Proteome of fresh Siberian sturgeon spermatozoa (1 to 292 of 878)

Spermatozoa were pelleted from fresh semen of adult Siberian sturgeon (Acipenser baerii), washed in an immobilizing solution and lysed in a urea-based buffer for label-free proteomics. This fresh, non-cryopreserved sperm is the reference for studies of how freezing affects sperm. Proteins were identified against a sterlet-dominated Acipenser sequence database, so most names come from the closely related sterlet (Acipenser ruthenus).

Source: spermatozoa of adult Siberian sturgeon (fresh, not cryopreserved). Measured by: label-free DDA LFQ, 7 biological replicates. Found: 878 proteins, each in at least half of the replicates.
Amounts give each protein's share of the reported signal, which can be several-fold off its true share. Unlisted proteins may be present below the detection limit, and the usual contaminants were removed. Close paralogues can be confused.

rank,id,name,abundance (ppm)
1,XP_033897904.1,glyceraldehyde-3-phosphate dehydrogenase,75000
2,XP_033850970.1,tubulin beta-4B chain,62000
3,QNM38100.1,alpha-tubulin,56000
4,XP_034775690.1,beta-enolase,38000
5,XP_033902294.1,pyruvate kinase PKM isoform X2,29000
6,XP_033910320.1,L-lactate dehydrogenase A chain-like,27000
7,XP_034761088.1,calmodulin-1,20000
8,XP_034759441.1,"apoptosis-inducing factor 1, mitochondrial-like isoform X3",20000
9,XP_034783580.1,"glycogen phosphorylase, liver form-like",17000
10,XP_033876983.2,phosphoglycerate kinase 1,17000
11,XP_033900449.1,ropporin-1-like,15000
12,XP_034763453.1,transmembrane protease serine 11C-like,14000
13,XP_033902009.1,"creatine kinase U-type, mitochondrial-like",12000
14,XP_033913498.1,L-lactate dehydrogenase A chain,11000
15,XP_034757348.1,protein FAM81A-like,11000
16,XP_033877470.1,profilin-3-like,11000
17,XP_033899162.1,triosephosphate isomerase B,10000
18,XP_033850361.2,"actin, clone 302-like",9500
19,XP_034766079.1,ammonium transporter Rh type B,8800
20,XP_034781108.1,carbonic anhydrase 15-like isoform X2,8500
21,XP_033896602.2,tektin-3,8300
22,XP_033890928.2,spermatogenesis associated 6-like protein isoform X1,7700
23,XP_033869192.2,"ATP synthase subunit alpha, mitochondrial",7500
24,XP_034763949.1,tubulin alpha-8 chain-like isoform X1,7300
25,XP_033900915.1,"ATP synthase subunit beta, mitochondrial",6900
26,XP_034780082.1,protein odr-4 homolog isoform X1,6700
27,XP_033898549.1,"actin, cytoplasmic-like isoform X2",6700
28,XP_033851048.1,endoplasmic reticulum chaperone BiP,6200
29,XP_033900885.1,"10 kDa heat shock protein, mitochondrial isoform X2",6000
30,XP_033897998.1,histone H2B 3-like,5900
31,XP_033854723.1,"ATP-dependent 6-phosphofructokinase, platelet type-like isoform X12",5800
32,XP_033898915.1,glucose-6-phosphate isomerase b,5800
33,XP_034782380.1,cAMP-dependent protein kinase type II-beta regulatory subunit-like,5800
34,XP_034781266.1,polyubiquitin-B,5700
35,XP_034765659.1,heat shock cognate 71 kDa protein-like,5200
36,XP_033871786.1,histone H2A.Z,5100
37,XP_033906967.1,14-3-3 protein epsilon isoform X1,5100
38,XP_034778572.1,sperm flagellar protein 2 isoform X5,4900
39,XP_033911601.1,puromycin-sensitive aminopeptidase,4900
40,XP_033894596.2,tripartite motif-containing protein 42-like,4800
41,XP_033855504.1,speriolin-like protein,4800
42,XP_033871599.1,mitochondria-eating protein,4600
43,XP_033878816.1,actin-3-like,4400
44,XP_033912979.1,fascin-like,4400
45,XP_033851415.2,sperm acrosome-associated protein 9-like isoform X2,4300
46,XP_033902249.1,carbonic anhydrase 15-like,4300
47,XP_034783819.1,protein FAM166A-like,4300
48,XP_033899196.1,cilia- and flagella-associated protein 20-like isoform X2,4000
49,XP_033884587.2,glycogen debranching enzyme-like isoform X1,3800
50,XP_033904608.2,heat shock protein beta-1-like,3800
51,XP_033908414.1,"actin, cytoplasmic 1",3700
52,XP_034757961.1,"dynein heavy chain 10, axonemal",3600
53,XP_034766337.1,cAMP-dependent protein kinase catalytic subunit alpha-like isoform X4,3400
54,XP_033894251.2,14-3-3 protein beta/alpha isoform X1,3400
55,XP_033913906.1,puromycin-sensitive aminopeptidase-like,3300
56,XP_033901227.1,glycerol-3-phosphate dehydrogenase,3300
57,XP_033890877.2,mitochondria-eating protein-like,3200
58,XP_033888526.2,arylsulfatase A-like,3100
59,XP_034775822.1,coiled-coil domain-containing protein 158-like isoform X1,3100
60,XP_033900926.1,"glycerol-3-phosphate dehydrogenase, mitochondrial-like",3100
61,XP_033905076.2,heat shock 70 kDa protein-like,3100
62,XP_033908324.1,neuronal-specific septin-3-like isoform X3,3000
63,XP_034764454.1,parkin coregulated gene protein homolog,3000
64,XP_034766151.1,uncharacterized protein LOC117395183,3000
65,XP_033908194.2,tektin-4,2900
66,XP_033851171.1,adenylate kinase isoenzyme 1 isoform X2,2800
67,QRL06658.1,,2800
68,XP_033898298.1,dynein light chain roadblock-type 2,2800
69,XP_033895775.2,tektin-3-like,2800
70,XP_033888652.2,kinesin-like protein KIFC3 isoform X1,2800
71,XP_033904773.1,stabilizer of axonemal microtubules 2-like isoform X1,2800
72,XP_033878601.1,axonemal dynein light intermediate polypeptide 1-like,2700
73,XP_033883434.2,phosphoglucomutase-1 isoform X2,2700
74,XP_033904424.2,pyruvate kinase PKM-like isoform X1,2600
75,XP_033855274.1,sperm-associated antigen 6 isoform X1,2600
76,XP_034758655.1,septin-6 isoform X4,2500
77,XP_033899624.1,GTP-binding nuclear protein Ran,2500
78,XP_033908772.1,"ATP synthase subunit f, mitochondrial-like",2200
79,XP_033900342.1,cytochrome c-like,2100
80,XP_033898514.2,septin-7-like,2100
81,XP_034782117.1,"dynein intermediate chain 2, ciliary-like",2000
82,XP_033906856.1,ADP/ATP translocase 2,2000
83,XP_034780972.1,"dynein light chain 1, cytoplasmic",2000
84,XP_034764969.1,tektin-2-like,2000
85,XP_034763248.1,fructose-bisphosphate aldolase C,2000
86,XP_033905749.1,tektin-1-like,1900
87,XP_034782278.1,plasma membrane calcium-transporting ATPase 1-like,1900
88,XP_033902090.2,isocitrate dehydrogenase,1900
89,XP_033898694.1,"cytochrome c oxidase subunit 4 isoform 1, mitochondrial-like",1800
90,XP_033891953.2,"hydroxyacyl-coenzyme A dehydrogenase, mitochondrial-like",1800
91,XP_034783984.1,cilia- and flagella-associated protein 77-like,1700
92,XP_033856371.1,ras-related protein Rab-2A,1700
93,XP_033850897.1,protein FAM78A-like,1700
94,XP_034758871.1,septin-5-like isoform X1,1700
95,XP_033906244.2,"malate dehydrogenase, mitochondrial",1700
96,XP_033855501.1,enkurin-like,1700
97,XP_034781450.1,transitional endoplasmic reticulum ATPase,1600
98,XP_033888485.2,"dihydrolipoyl dehydrogenase, mitochondrial-like",1600
99,XP_033899135.2,Bardet-Biedl syndrome 2 protein homolog isoform X1,1600
100,XP_033905257.2,isocitrate dehydrogenase,1600
101,XP_033893319.2,"actin, alpha cardiac muscle",1600
102,XP_034758503.1,phosphoglycerate kinase 1-like,1500
103,XP_034763694.1,uncharacterized protein C20orf85-like,1500
104,XP_033856926.2,armadillo repeat-containing protein 4-like isoform X1,1500
105,XP_033854695.1,protein PTHB1 isoform X2,1500
106,XP_033901751.2,coiled-coil domain-containing protein 63-like,1500
107,XP_033893923.2,cilia- and flagella-associated protein 52-like,1500
108,XP_033878423.2,c-Myc-binding protein-like,1400
109,XP_033903043.2,testis-specific serine/threonine-protein kinase 2-like,1400
110,XP_034766017.1,tropomyosin alpha-3 chain isoform X11,1400
111,XP_033871816.2,Bardet-Biedl syndrome 7 protein homolog,1400
112,XP_034783524.1,heat shock protein HSP 90-alpha,1400
113,XP_034759292.1,cAMP-dependent protein kinase type II-alpha regulatory subunit-like,1400
114,XP_034777004.1,glutathione S-transferase P-like,1400
115,XP_034766338.1,coiled-coil domain-containing protein 151-like isoform X1,1300
116,XP_034765751.1,sodium/potassium-transporting ATPase subunit alpha-3,1300
117,XP_033912370.1,electron transfer flavoprotein subunit beta-like,1300
118,XP_033894264.2,"dynein heavy chain 17, axonemal-like",1300
119,XP_033913379.2,tetratricopeptide repeat protein 25 isoform X2,1300
120,XP_034780630.1,cilia- and flagella-associated protein 57-like,1300
121,XP_034780546.1,alpha-aminoadipic semialdehyde dehydrogenase-like,1300
122,XP_033854643.1,uncharacterized protein LOC117399516 isoform X1,1300
123,XP_033897485.2,"C-1-tetrahydrofolate synthase, cytoplasmic-like isoform X1",1200
124,XP_033855078.1,nuclear transport factor 2-like,1200
125,XP_034784434.1,"ATP synthase subunit d, mitochondrial",1200
126,XP_034763914.1,"cytochrome c1, heme protein, mitochondrial-like",1200
127,XP_034763816.1,cytochrome c oxidase subunit 6C-1-like,1200
128,XP_034757367.1,"electron transfer flavoprotein subunit alpha, mitochondrial-like isoform X2",1200
129,XP_033899507.1,"60 kDa heat shock protein, mitochondrial",1200
130,XP_034784662.1,nucleoside diphosphate kinase A 2 isoform X2,1200
131,XP_033892685.2,outer dense fiber protein 2-like isoform X2,1200
132,XP_034764017.1,proteasome subunit alpha type-5,1100
133,ANG43977.1,cytochrome c oxidase subunit II (mitochondrion),1100
134,XP_033889563.2,RIB43A-like with coiled-coils protein 2,1100
135,XP_034764330.1,testis-specific serine kinase substrate-like,1100
136,XP_034775911.1,cytosolic non-specific dipeptidase,1100
137,XP_034764064.1,adenosylhomocysteinase A,1100
138,XP_033909257.2,sodium/hydrogen exchanger 10-like,1100
139,XP_034757329.1,cilia- and flagella-associated protein 161-like,1100
140,XP_034761600.1,elongation factor 1-alpha 2 isoform X2,1100
141,XP_033906008.2,uncharacterized protein C1orf194 homolog,1100
142,QRL06657.1,,1100
143,XP_033870556.2,receptor expression-enhancing protein 5,1000
144,XP_033902563.2,"aldehyde dehydrogenase, mitochondrial-like",990
145,XP_033875563.1,"pyruvate dehydrogenase E1 component subunit beta, mitochondrial-like",990
146,XP_034776620.1,asparagine synthetase [glutamine-hydrolyzing]-like,990
147,XP_033896167.2,tetratricopeptide repeat protein 8-like,980
148,XP_034758143.1,sarcoplasmic/endoplasmic reticulum calcium ATPase 2 isoform X1,980
149,XP_033856597.1,14-3-3 protein beta/alpha-1-like,970
150,XP_034781695.1,"dynein heavy chain 3, axonemal-like",970
151,XP_034758208.1,Bardet-Biedl syndrome 4 protein-like isoform X2,940
152,XP_033908290.1,"cytochrome b-c1 complex subunit 2, mitochondrial isoform X2",920
153,XP_033901577.1,flagellum-associated coiled-coil domain-containing protein 1-like,920
154,XP_033864505.2,Bardet-Biedl syndrome 5 protein homolog,920
155,XP_033897341.2,"dynein intermediate chain 3, ciliary-like isoform X1",910
156,XP_033885460.2,peroxiredoxin-1,890
157,XP_034764953.1,protein FAM166A-like isoform X2,890
158,XP_033888619.2,F-actin-capping protein subunit alpha-2-like,880
159,XP_033855926.1,protein NDRG1-like isoform X2,880
160,XP_034762610.1,sodium/hydrogen exchanger 10-like,880
161,XP_034780301.1,"dynein heavy chain 11, axonemal",880
162,XP_034769890.1,leucine-rich repeat-containing protein 37A-like,870
163,XP_034766445.1,choline transporter-like protein 2 isoform X3,860
164,XP_034764846.1,coiled-coil domain-containing protein 183-like,850
165,XP_033913170.1,prohibitin,850
166,XP_033913305.2,cytochrome c oxidase subunit NDUFA4-like,840
167,XP_034765588.1,glyceraldehyde-3-phosphate dehydrogenase 2,840
168,XP_033896997.2,"dynein heavy chain 9, axonemal-like",830
169,XP_034758060.1,"cytochrome c oxidase subunit 5A, mitochondrial, partial",790
170,XP_033903817.2,"ATP synthase F(0) complex subunit B1, mitochondrial",790
171,XP_033856471.1,"NADH dehydrogenase [ubiquinone] flavoprotein 2, mitochondrial-like isoform X2",790
172,XP_034782451.1,nucleoside diphosphate kinase homolog 5-like,790
173,XP_033858716.2,peroxiredoxin-1 isoform X1,780
174,XP_033869205.1,ubiquitin carboxyl-terminal hydrolase isozyme L1-like,770
175,XP_034765783.1,flotillin-1 isoform X1,770
176,XP_033902293.1,pyruvate kinase PKM isoform X1,760
177,XP_033898101.1,nuclear transport factor 2,750
178,XP_033898316.1,"cytochrome b-c1 complex subunit Rieske, mitochondrial-like",740
179,XP_033894481.2,"dihydrolipoyllysine-residue succinyltransferase component of 2-oxoglutarate dehydrogenase complex, mitochondrial-like",740
180,XP_033907752.1,voltage-dependent anion-selective channel protein 1,740
181,XP_034763617.1,proteasome inhibitor PI31 subunit-like,740
182,XP_033890539.2,centlein,730
183,XP_033911290.2,"2,3-cyclic-nucleotide 3-phosphodiesterase",730
184,XP_034772587.1,programmed cell death 6-interacting protein-like isoform X2,730
185,XP_034782219.1,"phosphate carrier protein, mitochondrial-like",730
186,XP_034763498.1,migration and invasion enhancer 1-like,720
187,XP_033869774.2,"dynein heavy chain 7, axonemal isoform X2",720
188,XP_034763845.1,coiled-coil domain-containing protein 171-like,700
189,XP_033896012.2,hydrocephalus-inducing protein-like,690
190,XP_033890763.2,cilia- and flagella-associated protein 53,690
191,XP_034763244.1,coiled-coil domain-containing protein 171-like,680
192,XP_033894076.2,26S proteasome non-ATPase regulatory subunit 2,680
193,XP_033885270.2,prohibitin-2-like,670
194,XP_033909713.1,26S proteasome regulatory subunit 6A-B,670
195,XP_033912874.2,uncharacterized protein CFAP97D1-like,670
196,XP_034781798.1,DPY30 domain-containing protein 1-like isoform X2,670
197,XP_034783311.1,proteasome subunit alpha type-6,670
198,XP_034763145.1,clathrin heavy chain 1 isoform X2,660
199,XP_034763859.1,AMP deaminase 2 isoform X3,660
200,XP_034777135.1,prostaglandin reductase 1-like isoform X1,650
201,XP_034781432.1,serine/threonine-protein phosphatase PP1-gamma catalytic subunit A,650
202,XP_033871846.2,"3-ketoacyl-CoA thiolase, mitochondrial isoform X1",650
203,XP_034763045.1,L-asparaginase-like isoform X3,640
204,XP_033913557.1,"ferritin, heavy subunit",640
205,XP_033907991.1,S-phase kinase-associated protein 1,640
206,XP_033906831.2,flotillin-2a isoform X1,640
207,XP_033899260.2,CD276 antigen-like,630
208,XP_033900445.1,acyl-CoA-binding protein-like isoform X1,630
209,XP_033905582.2,ras-related protein Rab-8B,630
210,XP_034765887.1,"nuclear pore membrane glycoprotein 210-like, partial",620
211,XP_034780606.1,calcium/calmodulin-dependent protein kinase type IV,620
212,XP_033898771.2,glutathione S-transferase Mu 3-like,610
213,XP_034757689.1,radial spoke head 14 homolog isoform X2,610
214,XP_034784397.1,heat shock factor-binding protein 1-like,600
215,XP_033894545.2,uncharacterized protein C16orf96 isoform X2,600
216,XP_034781378.1,activated RNA polymerase II transcriptional coactivator p15,600
217,XP_033879796.2,4-trimethylaminobutyraldehyde dehydrogenase A,600
218,XP_033855480.1,elongation factor 1-delta isoform X6,600
219,XP_034764993.1,myomegalin-like,590
220,XP_033871833.1,T-complex protein 1 subunit eta,590
221,XP_034782526.1,"stress-70 protein, mitochondrial-like",590
222,XP_033854160.2,EF-hand domain-containing family member B,590
223,XP_034760220.1,coiled-coil domain-containing protein 171-like,590
224,XP_033906995.1,L-asparaginase-like,590
225,XP_033869836.1,alcohol dehydrogenase class-3-like,580
226,XP_034761738.1,leucine-rich repeat-containing protein 74A-like,580
227,XP_033854296.1,glutathione S-transferase A-like,580
228,XP_033877051.1,ADP-ribosylation factor 4-like,570
229,XP_033885638.2,erlin-1,570
230,XP_034780571.1,"medium-chain specific acyl-CoA dehydrogenase, mitochondrial-like",570
231,XP_033911019.1,"dynein light chain 4, axonemal",570
232,XP_034780294.1,cilia- and flagella-associated protein 57-like,560
233,XP_033907594.1,cAMP-dependent protein kinase type I-beta regulatory subunit isoform X1,560
234,XP_034783709.1,adenylate kinase 8-like,560
235,XP_033895604.2,myosin-1B-like,560
236,XP_033907631.1,nucleoside diphosphate kinase 3,560
237,XP_033902711.1,ras-related protein Rab-11A,560
238,XP_033863630.2,coiled-coil domain-containing protein 18-like isoform X1,550
239,XP_034762839.1,bleomycin hydrolase-like,550
240,XP_033871763.1,plasminogen receptor (KT),550
241,XP_033898608.2,diacylglycerol O-acyltransferase 1-like,540
242,XP_033903541.1,meiosis-specific nuclear structural protein 1-like,540
243,XP_034765995.1,nuclear pore membrane glycoprotein 210-like isoform X2,540
244,XP_033908208.1,CDGSH iron-sulfur domain-containing protein 1-like,540
245,XP_033897605.2,uncharacterized protein C1orf158 homolog,540
246,XP_034761366.1,adenylate kinase 7-like,540
247,XP_034760356.1,kinesin-like protein KIF17 isoform X2,530
248,XP_034782705.1,heme oxygenase 2-like,530
249,XP_033879063.2,"60 kDa heat shock protein, mitochondrial-like",520
250,XP_034760369.1,coiled-coil domain-containing protein 158-like isoform X1,520
251,XP_034762191.1,"ATPase inhibitor B, mitochondrial-like",520
252,XP_033856135.1,elongin-C isoform X2,520
253,XP_034780989.1,coiled-coil domain-containing protein 63-like,520
254,XP_034765888.1,nuclear pore membrane glycoprotein 210-like,520
255,XP_033874988.2,coiled-coil domain-containing protein 173-like,510
256,XP_033871877.2,nuclear pore complex protein Nup155-like,510
257,XP_033886528.2,cilia- and flagella-associated protein 70 isoform X3,510
258,XP_033898018.1,dynein regulatory complex subunit 4-like,510
259,XP_034763535.1,proteasome subunit alpha type-4,500
260,XP_034762956.1,signal peptidase complex catalytic subunit SEC11A,500
261,XP_033876834.2,"cytochrome b-c1 complex subunit 1, mitochondrial-like",500
262,XP_033898450.2,leucine-rich repeat-containing protein 23,500
263,XP_034782686.1,FAS-associated factor 2 isoform X2,500
264,XP_033897367.2,cilia- and flagella-associated protein 52-like,500
265,XP_034762287.1,"dynein heavy chain 1, axonemal-like",500
266,XP_033912919.2,uncharacterized protein C17orf98-like,490
267,XP_033900648.2,coiled-coil domain-containing protein 173-like,490
268,XP_033911343.2,uncharacterized protein LOC117433317,490
269,XP_033871656.2,"NAD-dependent malic enzyme, mitochondrial-like",490
270,XP_034784483.1,ras GTPase-activating-like protein IQGAP1,490
271,XP_034781045.1,bifunctional purine biosynthesis protein PURH-like,490
272,XP_034760895.1,"succinate dehydrogenase [ubiquinone] iron-sulfur subunit, mitochondrial",490
273,XP_033856916.1,T-complex protein 1 subunit epsilon,490
274,XP_034784094.1,"isovaleryl-CoA dehydrogenase, mitochondrial",490
275,XP_033909429.1,proteasome subunit alpha type-1,480
276,XP_034784594.1,myeloid leukemia factor 1,480
277,XP_034775743.1,"V-type proton ATPase subunit B, brain isoform",470
278,XP_033869657.2,succinate--CoA ligase,470
279,XP_033849892.1,proteasome subunit beta type-4,470
280,XP_033856626.1,"high affinity cAMP-specific 3,5-cyclic phosphodiesterase 7A-like isoform X6",470
281,XP_034780874.1,adenylate cyclase type 10-like,460
282,XP_034784727.1,"dynein heavy chain 6, axonemal",460
283,XP_033886260.2,"ornithine aminotransferase, mitochondrial-like",460
284,XP_034759865.1,moesin isoform X2,450
285,XP_033855002.1,proteasome subunit alpha type-2-like,440
286,XP_033870352.2,sperm-associated antigen 8,440
287,XP_033906332.2,"complement component 1 Q subcomponent-binding protein, mitochondrial-like",440
288,XP_034765871.1,T-complex protein 1 subunit gamma,430
289,XP_034759321.1,uncharacterized protein C3orf84-like,430
290,XP_034763115.1,T-complex protein 1 subunit zeta,430
291,XP_033854615.2,"dynein heavy chain 11, axonemal-like",430
292,XP_033887406.2,UPF0728 protein C10orf53 homolog,420

Glycolytic enzymes (GAPDH, beta-enolase, pyruvate kinase, lactate dehydrogenase, phosphoglycerate kinase) and alpha- and beta-tubulins lead the list, as expected for motile cells powered partly by glycolysis. Flagellar and sperm-specific proteins such as ropporin, tektin-3, sperm flagellar protein 2, speriolin and CFAP20 are also prominent, along with mitochondrial ATP synthase and creatine kinase.